**ABAT (4-aminobutyrate aminotransferase, mitochondrial), Sus scrofa**

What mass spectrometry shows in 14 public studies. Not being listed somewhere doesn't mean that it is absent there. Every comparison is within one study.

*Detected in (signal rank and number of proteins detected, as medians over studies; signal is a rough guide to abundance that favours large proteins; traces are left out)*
* caudate nucleus	rank 110 of 5100 (1 study)
* kidney	rank 95 of 3300 (1 study)
* cerebral cortex	rank 120 of 4600 (1 study)
* glomerulus	rank 160 of 1400 (1 study)
* retina	rank 120 of 630 (2 studies, 92 to 150)
* liver	rank 270 of 1500 (1 study)
* bladder urothelium	rank 180 of 490 (1 study)
* jejunum	rank 480 of 3500 (1 study)
* jejunum	rank 390 of 1300 (1 study)
* liver	rank 910 of 3700 (2 studies, 330 to 1500)
* jejunum (Sus scrofa domesticus with Porcine epidemic diarrhea virus)	rank 630 of 1300 (1 study)
* adenohypophysis	rank 920 of 2600 (1 study)
* ileum	rank 1000 of 3300 (1 study)
* duodenum	rank 1200 of 3500 (1 study)
* stomach pylorus	rank 1800 of 3000 (1 study)

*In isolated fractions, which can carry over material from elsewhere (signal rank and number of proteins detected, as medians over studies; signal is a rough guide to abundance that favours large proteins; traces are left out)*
* kidney, cytosol	rank 320 of 1600 (1 study)
* liver, microsomes	rank 400 of 1600 (1 study)

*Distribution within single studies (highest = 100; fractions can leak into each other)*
* jejunum 100, distal colon 59, proximal colon 54

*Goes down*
* GHR knockout vs wild type — adenohypophysis of 6-month-old pigs — 1.7x (n=4)
* PEDV infection vs uninfected control — jejunum of 7-day-old piglets — 2.2x (n=7)

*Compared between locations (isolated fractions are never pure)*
* jejunum vs proximal colon — gastrointestinal mucus of adult pig — 1.8x higher (n=3)